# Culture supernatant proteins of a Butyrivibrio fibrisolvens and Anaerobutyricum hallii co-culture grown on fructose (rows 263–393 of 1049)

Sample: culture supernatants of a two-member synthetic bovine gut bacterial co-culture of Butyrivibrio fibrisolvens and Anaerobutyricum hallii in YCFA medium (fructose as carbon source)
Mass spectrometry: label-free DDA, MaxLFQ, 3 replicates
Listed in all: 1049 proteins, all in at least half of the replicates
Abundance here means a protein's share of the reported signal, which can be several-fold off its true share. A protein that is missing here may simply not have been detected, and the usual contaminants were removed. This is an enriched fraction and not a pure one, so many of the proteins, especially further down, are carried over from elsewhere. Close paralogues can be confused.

| rank | id | protein | organism | share (ppm) | seen in |
| --- | --- | --- | --- | --- | --- |
| 263 | SHH87810.1 | tyrosyl-tRNA synthetase | Butyrivibrio fibrisolvens | 680 | 3/3 |
| 264 | SHI26006.1 | Fe-S cluster assembly ATP-binding protein | Butyrivibrio fibrisolvens | 680 | 3/3 |
| 265 | SHI94966.1 | hypothetical protein SAMN02745229_03882 | Butyrivibrio fibrisolvens | 670 | 3/3 |
| 266 | SHI04428.1 | ribose-phosphate pyrophosphokinase | Butyrivibrio fibrisolvens | 670 | 3/3 |
| 267 | SHJ07053.1 | hypothetical protein SAMN02745229_04058 | Butyrivibrio fibrisolvens | 660 | 3/3 |
| 268 | WP_096240932.1 | leucine--tRNA ligase |  | 660 | 3/3 |
| 269 | SHI27138.1 | small subunit ribosomal protein S13 | Butyrivibrio fibrisolvens | 660 | 3/3 |
| 270 | SHI28575.1 | pyruvate formate lyase activating enzyme | Butyrivibrio fibrisolvens | 650 | 3/3 |
| 271 | SHI95495.1 | amidophosphoribosyltransferase | Butyrivibrio fibrisolvens | 650 | 3/3 |
| 272 | SHI11929.1 | histidyl-tRNA synthetase | Butyrivibrio fibrisolvens | 640 | 3/3 |
| 273 | SHI20535.1 | carbohydrate diacid regulator | Butyrivibrio fibrisolvens | 640 | 3/3 |
| 274 | WP_096239363.1 | ATP-dependent Clp endopeptidase proteolytic subunit ClpP | Anaerobutyricum hallii | 640 | 3/3 |
| 275 | SHI27053.1 | large subunit ribosomal protein L14 | Butyrivibrio fibrisolvens | 640 | 3/3 |
| 276 | SHI29284.1 | prolyl-tRNA synthetase | Butyrivibrio fibrisolvens | 640 | 3/3 |
| 277 | SHI13865.1 | LL-diaminopimelate aminotransferase apoenzyme | Butyrivibrio fibrisolvens | 640 | 3/3 |
| 278 | WP_096240408.1 | molecular chaperone DnaK |  | 630 | 3/3 |
| 279 | SHH12083.1 | Leucyl aminopeptidase (aminopeptidase T) | Butyrivibrio fibrisolvens | 630 | 3/3 |
| 280 | SHI11792.1 | RNA polymerase primary sigma factor | Butyrivibrio fibrisolvens | 630 | 3/3 |
| 281 | WP_096239884.1 | adenylosuccinate synthase |  | 630 | 3/3 |
| 282 | SHH12914.1 | phosphoglycerate mutase | Butyrivibrio fibrisolvens | 630 | 3/3 |
| 283 | WP_096239077.1 | pantoate--beta-alanine ligase | Anaerobutyricum hallii | 620 | 3/3 |
| 284 | AVO75048.1 | pyruvate:ferredoxin (flavodoxin) oxidoreductase | Megasphaera elsdenii | 620 | 3/3 |
| 285 | SHH47805.1 | threonine dehydratase | Butyrivibrio fibrisolvens | 620 | 3/3 |
| 286 | SHH68815.1 | 3-methyl-2-oxobutanoate hydroxymethyltransferase | Butyrivibrio fibrisolvens | 610 | 3/3 |
| 287 | SHI49258.1 | 3-oxoacyl-[acyl-carrier-protein] synthase II | Butyrivibrio fibrisolvens | 610 | 3/3 |
| 288 | SHI98010.1 | phosphoglucosamine mutase | Butyrivibrio fibrisolvens | 610 | 3/3 |
| 289 | CCC73906.1 | putative uncharacterized protein | Megasphaera elsdenii | 610 | 2/3 |
| 290 | SHI43864.1 | dihydroorotate dehydrogenase electron transfer subunit | Butyrivibrio fibrisolvens | 600 | 3/3 |
| 291 | AVO75184.1 | PFL family protein | Megasphaera elsdenii | 590 | 2/3 |
| 292 | SHH42211.1 | phosphoserine aminotransferase apoenzyme | Butyrivibrio fibrisolvens | 590 | 3/3 |
| 293 | SHH87656.1 | PmbA protein | Butyrivibrio fibrisolvens | 590 | 3/3 |
| 294 | WP_096238961.1 | single-stranded DNA-binding protein | Anaerobutyricum hallii | 590 | 3/3 |
| 295 | SHI11186.1 | hypothetical protein SAMN02745229_01472 | Butyrivibrio fibrisolvens | 580 | 3/3 |
| 296 | SHI71044.1 | methylthioribose-1-phosphate isomerase | Butyrivibrio fibrisolvens | 580 | 3/3 |
| 297 | SHH66505.1 | Ribose 5-phosphate isomerase RpiB | Butyrivibrio fibrisolvens | 580 | 3/3 |
| 298 | SHI85344.1 | Xaa-Pro aminopeptidase | Butyrivibrio fibrisolvens | 580 | 3/3 |
| 299 | SHH41302.1 | hypothetical protein SAMN02745229_00379 | Butyrivibrio fibrisolvens | 570 | 3/3 |
| 300 | SHI28351.1 | dTDP-glucose 4,6-dehydratase | Butyrivibrio fibrisolvens | 570 | 3/3 |
| 301 | WP_096240232.1 | lactate utilization protein |  | 570 | 3/3 |
| 302 | SHI46249.1 | glutamine synthetase | Butyrivibrio fibrisolvens | 570 | 3/3 |
| 303 | SHJ03314.1 | hypothetical protein SAMN02745229_04003 | Butyrivibrio fibrisolvens | 570 | 3/3 |
| 304 | SHH87880.1 | purine-nucleoside phosphorylase | Butyrivibrio fibrisolvens | 570 | 3/3 |
| 305 | SHH09280.1 | hypothetical protein SAMN02745229_00203 | Butyrivibrio fibrisolvens | 570 | 3/3 |
| 306 | SHH13802.1 | glycerol-3-phosphate dehydrogenase | Butyrivibrio fibrisolvens | 560 | 3/3 |
| 307 | WP_096241138.1 | F0F1 ATP synthase subunit beta | Anaerobutyricum hallii | 560 | 3/3 |
| 308 | SHI49208.1 | 3-hydroxyacyl-[acyl-carrier-protein] dehydratase | Butyrivibrio fibrisolvens | 560 | 3/3 |
| 309 | SHI92164.1 | diaminopimelate epimerase | Butyrivibrio fibrisolvens | 560 | 3/3 |
| 310 | SHJ08253.1 | acetyl-CoA C-acetyltransferase | Butyrivibrio fibrisolvens | 560 | 3/3 |
| 311 | SHI25488.1 | DNA-binding response regulator, OmpR family, contains REC and winged-helix (wHTH) domain | Butyrivibrio fibrisolvens | 560 | 3/3 |
| 312 | WP_021907831.1 | 30S ribosomal protein S3 |  | 550 | 3/3 |
| 313 | SHI29034.1 | methionyl aminopeptidase | Butyrivibrio fibrisolvens | 550 | 3/3 |
| 314 | SHH93898.1 | DNA-binding protein HU-beta | Butyrivibrio fibrisolvens | 550 | 3/3 |
| 315 | SHH41145.1 | manganese-dependent inorganic pyrophosphatase | Butyrivibrio fibrisolvens | 550 | 3/3 |
| 316 | SHH43156.1 | Cobalamin synthesis protein cobW C-terminal domain-containing protein | Butyrivibrio fibrisolvens | 550 | 3/3 |
| 317 | WP_021907411.1 | Mrp/NBP35 family ATP-binding protein | Anaerobutyricum hallii | 550 | 3/3 |
| 318 | WP_096239576.1 | indolepyruvate ferredoxin oxidoreductase subunit alpha | Anaerobutyricum hallii | 540 | 3/3 |
| 319 | SHI27777.1 | valyl-tRNA synthetase | Butyrivibrio fibrisolvens | 540 | 3/3 |
| 320 | SHI11301.1 | adenylosuccinate lyase | Butyrivibrio fibrisolvens | 540 | 3/3 |
| 321 | SHI24452.1 | indolepyruvate ferredoxin oxidoreductase alpha subunit | Butyrivibrio fibrisolvens | 540 | 3/3 |
| 322 | SHH88752.1 | Cystathionine beta-lyase family protein involved in aluminum resistance | Butyrivibrio fibrisolvens | 540 | 3/3 |
| 323 | WP_021907745.1 | serine hydroxymethyltransferase |  | 540 | 3/3 |
| 324 | SHI26914.1 | transcription antitermination protein nusG | Butyrivibrio fibrisolvens | 530 | 3/3 |
| 325 | SHI72508.1 | putative sigma-54 modulation protein | Butyrivibrio fibrisolvens | 520 | 3/3 |
| 326 | WP_096239362.1 | trigger factor | Anaerobutyricum hallii | 520 | 3/3 |
| 327 | SHI27072.1 | small subunit ribosomal protein S8 | Butyrivibrio fibrisolvens | 520 | 3/3 |
| 328 | SHI38194.1 | beta-1,4-mannooligosaccharide/beta-1,4-mannosyl-N-acetylglucosamine phosphorylase | Butyrivibrio fibrisolvens | 520 | 3/3 |
| 329 | SHI20055.1 | UDP-N-acetylmuramoyl-tripeptide--D-alanyl-D-alanine ligase | Butyrivibrio fibrisolvens | 520 | 3/3 |
| 330 | SHI25997.1 | Uncharacterized protein family (UPF0051) | Butyrivibrio fibrisolvens | 520 | 3/3 |
| 331 | SHI43585.1 | aconitate hydratase | Butyrivibrio fibrisolvens | 520 | 3/3 |
| 332 | SHI93370.1 | alpha-N-arabinofuranosidase | Butyrivibrio fibrisolvens | 520 | 3/3 |
| 333 | SHH68108.1 | aminotransferase | Butyrivibrio fibrisolvens | 510 | 3/3 |
| 334 | SHI92127.1 | molecular chaperone Hsp33 | Butyrivibrio fibrisolvens | 510 | 3/3 |
| 335 | SHH02806.1 | 1,4-alpha-glucan branching enzyme | Butyrivibrio fibrisolvens | 510 | 3/3 |
| 336 | WP_096239530.1 | PTS mannose transporter subunit IIAB | Anaerobutyricum hallii | 510 | 3/3 |
| 337 | SHI24356.1 | isocitrate dehydrogenase (NADP) | Butyrivibrio fibrisolvens | 510 | 3/3 |
| 338 | SHI31646.1 | UDP-4-amino-4,6-dideoxy-N-acetyl-beta-L-altrosamine transaminase | Butyrivibrio fibrisolvens | 510 | 3/3 |
| 339 | SHI90179.1 | methionyl-tRNA formyltransferase | Butyrivibrio fibrisolvens | 510 | 3/3 |
| 340 | SHI28345.1 | glucose-1-phosphate thymidylyltransferase | Butyrivibrio fibrisolvens | 510 | 3/3 |
| 341 | SHI43912.1 | dihydroorotate dehydrogenase (NAD+) catalytic subunit | Butyrivibrio fibrisolvens | 510 | 3/3 |
| 342 | SHI04327.1 | glucose-1-phosphate adenylyltransferase | Butyrivibrio fibrisolvens | 510 | 3/3 |
| 343 | SHI24413.1 | 3-phosphoshikimate 1-carboxyvinyltransferase | Butyrivibrio fibrisolvens | 500 | 3/3 |
| 344 | SHH82445.1 | diaminopimelate decarboxylase | Butyrivibrio fibrisolvens | 500 | 3/3 |
| 345 | SHH93999.1 | hypothetical protein SAMN02745229_01245 | Butyrivibrio fibrisolvens | 500 | 3/3 |
| 346 | SHI20792.1 | molecular chaperone GrpE | Butyrivibrio fibrisolvens | 500 | 3/3 |
| 347 | WP_021907262.1 | dihydroxy-acid dehydratase |  | 500 | 3/3 |
| 348 | SHH12656.1 | oligoendopeptidase, M3 family | Butyrivibrio fibrisolvens | 500 | 3/3 |
| 349 | AVO74144.1 | flagellar motor protein MotB | Megasphaera elsdenii | 500 | 2/3 |
| 350 | SHI13875.1 | CTP synthase | Butyrivibrio fibrisolvens | 490 | 3/3 |
| 351 | SHI28357.1 | Ig-like domain (group 2) | Butyrivibrio fibrisolvens | 490 | 3/3 |
| 352 | SHI70739.1 | cellobiose phosphorylase | Butyrivibrio fibrisolvens | 480 | 3/3 |
| 353 | SHH69564.1 | multiple sugar transport system substrate-binding protein | Butyrivibrio fibrisolvens | 480 | 3/3 |
| 354 | WP_021906398.1 | sulfide/dihydroorotate dehydrogenase-like FAD/NAD-binding protein |  | 480 | 3/3 |
| 355 | SHI22836.1 | 3-isopropylmalate/(R)-2-methylmalate dehydratase large subunit | Butyrivibrio fibrisolvens | 480 | 3/3 |
| 356 | SHI56194.1 | DNA polymerase-3 subunit beta | Butyrivibrio fibrisolvens | 470 | 3/3 |
| 357 | WP_021908165.1 | aspartate kinase |  | 470 | 3/3 |
| 358 | WP_096241417.1 | D-alanine--D-alanine ligase |  | 470 | 3/3 |
| 359 | SHH40870.1 | recombination protein RecA | Butyrivibrio fibrisolvens | 470 | 3/3 |
| 360 | WP_096241140.1 | F0F1 ATP synthase subunit alpha | Anaerobutyricum hallii | 470 | 3/3 |
| 361 | SHI24501.1 | phenylalanyl-tRNA synthetase beta subunit | Butyrivibrio fibrisolvens | 460 | 3/3 |
| 362 | WP_096239422.1 | rubrerythrin family protein | Anaerobutyricum hallii | 460 | 3/3 |
| 363 | WP_096241271.1 | serine acetyltransferase | Anaerobutyricum hallii | 460 | 3/3 |
| 364 | WP_096240966.1 | phosphoribosylaminoimidazolesuccinocarboxamide synthase | Anaerobutyricum hallii | 460 | 3/3 |
| 365 | SHI38613.1 | haloacid dehalogenase-like hydrolase | Butyrivibrio fibrisolvens | 460 | 3/3 |
| 366 | SHH47508.1 | acetate kinase | Butyrivibrio fibrisolvens | 460 | 3/3 |
| 367 | WP_021907125.1 | hypothetical protein |  | 460 | 3/3 |
| 368 | SHI27106.1 | large subunit ribosomal protein L15 | Butyrivibrio fibrisolvens | 450 | 3/3 |
| 369 | WP_021906797.1 | aspartate carbamoyltransferase regulatory subunit |  | 450 | 3/3 |
| 370 | AVO75026.1 | glutamate-5-semialdehyde dehydrogenase | Megasphaera elsdenii | 450 | 3/3 |
| 371 | SHI34871.1 | Alpha galactosidase A | Butyrivibrio fibrisolvens | 450 | 3/3 |
| 372 | SHI25959.1 | 1,4-alpha-glucan branching enzyme | Butyrivibrio fibrisolvens | 450 | 3/3 |
| 373 | SHI18631.1 | GTP cyclohydrolase I | Butyrivibrio fibrisolvens | 450 | 3/3 |
| 374 | SHH52657.1 | 1-phosphofructokinase | Butyrivibrio fibrisolvens | 440 | 3/3 |
| 375 | SHI24346.1 | malate dehydrogenase (oxaloacetate-decarboxylating) | Butyrivibrio fibrisolvens | 440 | 3/3 |
| 376 | SHH94227.1 | tryptophanyl-tRNA synthetase | Butyrivibrio fibrisolvens | 440 | 3/3 |
| 377 | SHI40209.1 | SEC-C motif-containing protein | Butyrivibrio fibrisolvens | 440 | 3/3 |
| 378 | WP_021907829.1 | 50S ribosomal protein L2 | Anaerobutyricum hallii | 430 | 3/3 |
| 379 | SHI12888.1 | Respiratory-chain NADH dehydrogenase, subunit | Butyrivibrio fibrisolvens | 430 | 3/3 |
| 380 | SHI27037.1 | large subunit ribosomal protein L16 | Butyrivibrio fibrisolvens | 430 | 3/3 |
| 381 | SHI15765.1 | fructuronate reductase | Butyrivibrio fibrisolvens | 430 | 3/3 |
| 382 | SHI23224.1 | phosphoribosyl-ATP pyrophosphatase /phosphoribosyl-AMP cyclohydrolase | Butyrivibrio fibrisolvens | 430 | 3/3 |
| 383 | SHI49305.1 | 3-oxoacyl-[acyl-carrier-protein] reductase | Butyrivibrio fibrisolvens | 420 | 3/3 |
| 384 | WP_096239478.1 | 2,3-bisphosphoglycerate-independent phosphoglycerate mutase |  | 420 | 3/3 |
| 385 | SHI11530.1 | translation initiation factor IF-3 | Butyrivibrio fibrisolvens | 420 | 3/3 |
| 386 | WP_021907780.1 | glucose-6-phosphate isomerase | Anaerobutyricum hallii | 420 | 3/3 |
| 387 | SHH82476.1 | DNA-binding transcriptional regulator, MocR family, contains an aminotransferase domain | Butyrivibrio fibrisolvens | 410 | 3/3 |
| 388 | SHI28895.1 | type III pantothenate kinase | Butyrivibrio fibrisolvens | 410 | 3/3 |
| 389 | SHH43070.1 | NAD+ synthase | Butyrivibrio fibrisolvens | 410 | 3/3 |
| 390 | SHI20707.1 | cysteine desulfurase | Butyrivibrio fibrisolvens | 410 | 3/3 |
| 391 | WP_096238916.1 | serine--tRNA ligase | Anaerobutyricum hallii | 410 | 3/3 |
| 392 | SHI25459.1 | N-acetylglutamate kinase | Butyrivibrio fibrisolvens | 410 | 3/3 |
| 393 | SHI11899.1 | uridine kinase | Butyrivibrio fibrisolvens | 410 | 3/3 |